APZ42_013606 (TRK-fused protein) in Daphnia magna

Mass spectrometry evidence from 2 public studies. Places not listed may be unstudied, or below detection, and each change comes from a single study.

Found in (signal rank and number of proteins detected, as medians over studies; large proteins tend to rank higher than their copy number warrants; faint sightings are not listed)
- gut  rank 1200 of 5000 (1 study)
- whole body  rank 1400 of 4400 (1 study)
- whole organism  rank 1200 of 2300 (1 study)